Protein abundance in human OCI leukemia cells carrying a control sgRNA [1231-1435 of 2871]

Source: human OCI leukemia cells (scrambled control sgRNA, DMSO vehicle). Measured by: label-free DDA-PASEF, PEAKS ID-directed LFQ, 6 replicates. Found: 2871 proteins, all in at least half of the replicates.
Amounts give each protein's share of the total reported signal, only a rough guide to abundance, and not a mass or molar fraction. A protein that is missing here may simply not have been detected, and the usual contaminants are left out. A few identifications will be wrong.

| gene | protein name | share (ppm) |
| --- | --- | --- |
| RFC3 | Replication factor C subunit 3 | 70 |
| IARS2 | Isoleucine--tRNA ligase, mitochondrial | 69 |
| METAP1 | Methionine aminopeptidase 1 | 69 |
| YBX2 | Y-box-binding protein 2 | 69 |
| PRKCB | Protein kinase C beta type | 69 |
| CTNNBL1 | Beta-catenin-like protein 1 | 69 |
| ATP2A2 | Sarcoplasmic/endoplasmic reticulum calcium ATPase 2 | 69 |
| SLC35A4 | SLC35A4 upstream open reading frame protein | 69 |
| MGLL | Monoglyceride lipase | 69 |
| NDUFAF4 | NADH dehydrogenase [ubiquinone] 1 alpha subcomplex assembly factor 4 | 68 |
| GEMIN4 | Gem-associated protein 4 | 68 |
| DHX30 | ATP-dependent RNA helicase DHX30 | 68 |
| SP100 | Nuclear autoantigen Sp-100 | 68 |
| DYNLL2 | Dynein light chain 2, cytoplasmic | 68 |
| RFC1 | Replication factor C subunit 1 | 68 |
| STXBP3 | Syntaxin-binding protein 3 | 68 |
| UAP1L1 | UDP-N-acetylhexosamine pyrophosphorylase-like protein 1 | 68 |
| KIF11 | Kinesin-like protein KIF11 | 68 |
| ITGA4 | Integrin alpha-4 | 68 |
| KIF4B | Chromosome-associated kinesin KIF4B | 68 |
| ACAP2 | Arf-GAP with coiled-coil, ANK repeat and PH domain-containing protein 2 | 68 |
| NTMT1 | N-terminal Xaa-Pro-Lys N-methyltransferase 1 | 67 |
| NUP155 | Nuclear pore complex protein Nup155 | 67 |
| UCHL3 | Ubiquitin carboxyl-terminal hydrolase isozyme L3 | 67 |
| NOP14 | Nucleolar protein 14 | 67 |
| MSH6 | DNA mismatch repair protein Msh6 | 66 |
| NCF1 | Neutrophil cytosol factor 1 | 66 |
| EML4 | Echinoderm microtubule-associated protein-like 4 | 66 |
| YY1 | Transcriptional repressor protein YY1 | 66 |
| DNAJC2 | DnaJ homolog subfamily C member 2 | 66 |
| BTK | Tyrosine-protein kinase BTK | 65 |
| CLINT1 | Clathrin interactor 1 | 65 |
| PSMG3 | Proteasome assembly chaperone 3 | 65 |
| UBE2M | NEDD8-conjugating enzyme Ubc12 | 65 |
| MAT2B | Methionine adenosyltransferase 2 subunit beta | 65 |
| NIP7 | 60S ribosome subunit biogenesis protein NIP7 homolog | 65 |
| HTATIP2 | Protein HTATIP2 | 65 |
| COPS2 | COP9 signalosome complex subunit 2 | 64 |
| SUN2 | SUN domain-containing protein 2 | 64 |
| COX6B1 | Cytochrome c oxidase subunit 6B1 | 64 |
| CBX5 | Chromobox protein homolog 5 | 64 |
| SKAP2 | Src kinase-associated phosphoprotein 2 | 64 |
| SMNDC1 | Survival of motor neuron-related-splicing factor 30 | 64 |
| PDLIM7 | PDZ and LIM domain protein 7 | 64 |
| MTA2 | Metastasis-associated protein MTA2 | 63 |
| PRKAR2A | cAMP-dependent protein kinase type II-alpha regulatory subunit | 63 |
| UGGT1 | UDP-glucose:glycoprotein glucosyltransferase 1 | 63 |
| CCNA2 | Cyclin-A2 | 63 |
| HSP90AA4P | Putative heat shock protein HSP 90-alpha A4 | 63 |
| NAGA | Alpha-N-acetylgalactosaminidase | 62 |
| GLYR1 | Cytokine-like nuclear factor N-PAC | 62 |
| EIF1 | Eukaryotic translation initiation factor 1 | 62 |
| SMCHD1 | Structural maintenance of chromosomes flexible hinge domain-containing protein 1 | 62 |
| KLC1 | Kinesin light chain 1 | 62 |
| PXK | PX domain-containing protein kinase-like protein | 62 |
| CLPX | ATP-dependent clpX-like chaperone, mitochondrial | 61 |
| SART1 | U4/U6.U5 tri-snRNP-associated protein 1 | 61 |
| DNAJC3 | DnaJ homolog subfamily C member 3 | 61 |
| PAAF1 | Proteasomal ATPase-associated factor 1 | 61 |
| HTATSF1 | 17S U2 SnRNP complex component HTATSF1 | 61 |
| FXR1 | RNA-binding protein FXR1 | 60 |
| TBL1XR1 | F-box-like/WD repeat-containing protein TBL1XR1 | 60 |
| NABP2 | SOSS complex subunit B1 | 60 |
| LSM5 | U6 snRNA-associated Sm-like protein LSm5 | 60 |
| SNX6 | Sorting nexin-6 | 60 |
| SKP1 | S-phase kinase-associated protein 1 | 60 |
| IDE | Insulin-degrading enzyme | 60 |
| SNRPD1 | Small nuclear ribonucleoprotein Sm D1 | 60 |
| PIR | Pirin | 59 |
| PSMD13 | 26S proteasome non-ATPase regulatory subunit 13 | 59 |
| YTHDF3 | YTH domain-containing family protein 3 | 59 |
| CIRBP | Cold-inducible RNA-binding protein | 59 |
| GFI1 | Zinc finger protein Gfi-1 | 59 |
| GIT2 | ARF GTPase-activating protein GIT2 | 59 |
| PSMD1 | 26S proteasome non-ATPase regulatory subunit 1 | 59 |
| SULT1A3 | Sulfotransferase 1A3 | 59 |
| NDUFA4 | Cytochrome c oxidase subunit NDUFA4 | 59 |
| HSDL2 | Hydroxysteroid dehydrogenase-like protein 2 | 59 |
| MAP1S | Microtubule-associated protein 1S | 59 |
| CLUH | Clustered mitochondria protein homolog | 59 |
| MPHOSPH10 | U3 small nucleolar ribonucleoprotein protein MPP10 | 59 |
| SFXN1 | Sideroflexin-1 | 59 |
| GRK2 | Beta-adrenergic receptor kinase 1 | 58 |
| MARCKS | Myristoylated alanine-rich C-kinase substrate | 58 |
| RANBP3 | Ran-binding protein 3 | 58 |
| FLOT1 | Flotillin-1 | 58 |
| THOP1 | Thimet oligopeptidase | 58 |
| MED20 | Mediator of RNA polymerase II transcription subunit 20 | 58 |
| EXOSC9 | Exosome complex component RRP45 | 57 |
| MTDH | Protein LYRIC | 57 |
| TSN | Translin | 57 |
| GYG1 | Glycogenin-1 | 57 |
| NT5DC1 | 5'-nucleotidase domain-containing protein 1 | 56 |
| RP2 | Protein XRP2 | 56 |
| PPIF | Peptidyl-prolyl cis-trans isomerase F, mitochondrial | 56 |
| UBR7 | Putative E3 ubiquitin-protein ligase UBR7 | 56 |
| PRMT5 | Protein arginine N-methyltransferase 5 | 56 |
| CUTA | Protein CutA | 56 |
| PRRC1 | Protein PRRC1 | 56 |
| RRP1 | Ribosomal RNA processing protein 1 homolog A | 56 |
| LIG3 | DNA ligase 3 | 55 |
| NCAPG | Condensin complex subunit 3 | 55 |
| RAB1C | Putative Ras-related protein Rab-1C | 55 |
| BPNT2 | Golgi-resident adenosine 3',5'-bisphosphate 3'-phosphatase | 55 |
| STRBP | Spermatid perinuclear RNA-binding protein | 55 |
| PBDC1 | Protein PBDC1 | 55 |
| TAF15 | TATA-binding protein-associated factor 2N | 55 |
| SEC22B | Vesicle-trafficking protein SEC22b | 55 |
| MAP7D1 | MAP7 domain-containing protein 1 | 55 |
| RPF2 | Ribosome production factor 2 homolog | 55 |
| CAPZA2 | F-actin-capping protein subunit alpha-2 | 55 |
| MAPRE2 | Microtubule-associated protein RP/EB family member 2 | 55 |
| SAE1 | SUMO-activating enzyme subunit 1 | 55 |
| RRS1 | Ribosome biogenesis regulatory protein homolog | 54 |
| ESF1 | ESF1 homolog | 54 |
| EIF2B3 | Translation initiation factor eIF2B subunit gamma | 54 |
| CDK6 | Cyclin-dependent kinase 6 | 54 |
| ZEB2 | Zinc finger E-box-binding homeobox 2 | 54 |
| DMXL2 | DmX-like protein 2 | 54 |
| CAPNS1 | Calpain small subunit 1 | 53 |
| BZW1 | eIF5-mimic protein 2 | 53 |
| PSMA5 | Proteasome subunit alpha type-5 | 53 |
| NIFK | MKI67 FHA domain-interacting nucleolar phosphoprotein | 53 |
| PTPA | Serine/threonine-protein phosphatase 2A activator | 53 |
| PWP1 | Periodic tryptophan protein 1 homolog | 53 |
| CLASP1 | CLIP-associating protein 1 | 53 |
| ARRB2 | Beta-arrestin-2 | 52 |
| PSMF1 | Proteasome inhibitor PI31 subunit | 52 |
| SP3 | Transcription factor Sp3 | 52 |
| ALDH9A1 | 4-trimethylaminobutyraldehyde dehydrogenase | 52 |
| SLX9 | Ribosome biogenesis protein SLX9 homolog | 52 |
| NSD2 | Histone-lysine N-methyltransferase NSD2 | 51 |
| PACSIN3 | Protein kinase C and casein kinase substrate in neurons protein 3 | 51 |
| NAA10 | N-alpha-acetyltransferase 10 | 51 |
| IST1 | IST1 homolog | 51 |
| KPNA4 | Importin subunit alpha-3 | 51 |
| NUP88 | Nuclear pore complex protein Nup88 | 51 |
| NAPG | Gamma-soluble NSF attachment protein | 51 |
| COA7 | Cytochrome c oxidase assembly factor 7 | 51 |
| STMN2 | Stathmin-2 | 51 |
| ARHGAP17 | Rho GTPase-activating protein 17 | 51 |
| CGGBP1 | CGG triplet repeat-binding protein 1 | 51 |
| MRPL3 | Large ribosomal subunit protein uL3m | 51 |
| UTP14C | U3 small nucleolar RNA-associated protein 14 homolog C | 51 |
| RPS6KA1 | Ribosomal protein S6 kinase alpha-1 | 50 |
| GCN1 | Stalled ribosome sensor GCN1 | 50 |
| UPF3B | Regulator of nonsense transcripts 3B | 50 |
| EXOC2 | Exocyst complex component 2 | 50 |
| CLTB | Clathrin light chain B | 50 |
| SUMO1 | Small ubiquitin-related modifier 1 | 50 |
| STK4 | Serine/threonine-protein kinase 4 | 50 |
| PGAM5 | Serine/threonine-protein phosphatase PGAM5, mitochondrial | 50 |
| CNPY2 | Protein canopy homolog 2 | 50 |
| NUFIP2 | FMR1-interacting protein NUFIP2 | 50 |
| AP3B1 | AP-3 complex subunit beta-1 | 50 |
| CUL4A | Cullin-4A | 49 |
| MTAP | S-methyl-5'-thioadenosine phosphorylase | 49 |
| CD47 | Leukocyte surface antigen CD47 | 49 |
| SLC3A2 | Amino acid transporter heavy chain SLC3A2 | 49 |
| HOOK3 | Protein Hook homolog 3 | 49 |
| SARS1 | Serine--tRNA ligase, cytoplasmic | 49 |
| OGFOD1 | Prolyl 3-hydroxylase OGFOD1 | 49 |
| LACTB2 | Endoribonuclease LACTB2 | 49 |
| POLR2B | DNA-directed RNA polymerase II subunit RPB2 | 49 |
| UBE2K | Ubiquitin-conjugating enzyme E2 K | 49 |
| RPS26 | Small ribosomal subunit protein eS26 | 49 |
| SUPT5H | Transcription elongation factor SPT5 | 49 |
| RAB44 | Ras-related protein Rab-44 | 49 |
| ATP5ME | ATP synthase F(0) complex subunit e, mitochondrial | 49 |
| ANKRD28 | Serine/threonine-protein phosphatase 6 regulatory ankyrin repeat subunit A | 48 |
| TMSB4Y | Thymosin beta-4, Y-chromosomal | 48 |
| NUP188 | Nucleoporin NUP188 | 48 |
| DCK | Deoxycytidine kinase | 48 |
| GNPNAT1 | Glucosamine 6-phosphate N-acetyltransferase | 48 |
| DDX23 | Probable ATP-dependent RNA helicase DDX23 | 48 |
| UTP4 | U3 small nucleolar RNA-associated protein 4 homolog | 48 |
| QNG1 | Queuosine 5'-phosphate N-glycosylase/hydrolase | 48 |
| ATP6V1H | V-type proton ATPase subunit H | 48 |
| RGPD8 | RANBP2-like and GRIP domain-containing protein 8 | 48 |
| PYM1 | Partner of Y14 and mago | 48 |
| BAZ1A | Bromodomain adjacent to zinc finger domain protein 1A | 48 |
| MAD1L1 | Mitotic spindle assembly checkpoint protein MAD1 | 48 |
| DDX52 | Probable ATP-dependent RNA helicase DDX52 | 47 |
| MRPS27 | Small ribosomal subunit protein mS27 | 47 |
| ATP5MF | ATP synthase F(0) complex subunit f, mitochondrial | 47 |
| THOC2 | THO complex subunit 2 | 47 |
| KRR1 | KRR1 small subunit processome component homolog | 47 |
| CLASP2 | CLIP-associating protein 2 | 47 |
| POLR2E | DNA-directed RNA polymerases I, II, and III subunit RPABC1 | 47 |
| ALKBH5 | RNA demethylase ALKBH5 | 47 |
| PLPBP | Pyridoxal phosphate homeostasis protein | 47 |
| PGK2 | Phosphoglycerate kinase 2 | 47 |
| GNG10 | Guanine nucleotide-binding protein G(I)/G(S)/G(O) subunit gamma-10 | 47 |
| WDR74 | WD repeat-containing protein 74 | 46 |
| EIF3F | Eukaryotic translation initiation factor 3 subunit F | 46 |
| AP3S1 | AP-3 complex subunit sigma-1 | 46 |
| ARL1 | ADP-ribosylation factor-like protein 1 | 46 |
| ATP5F1E | ATP synthase F(1) complex subunit epsilon, mitochondrial | 46 |
| DCTN4 | Dynactin subunit 4 | 46 |
| POLDIP3 | Polymerase delta-interacting protein 3 | 46 |
| BOP1 | Ribosome biogenesis protein BOP1 | 46 |
| MT1F | Metallothionein-1F | 46 |
| OPA1 | Dynamin-like GTPase OPA1, mitochondrial | 46 |
| NDUFB1 | NADH dehydrogenase [ubiquinone] 1 beta subcomplex subunit 1 | 46 |
| THOC5 | THO complex subunit 5 | 46 |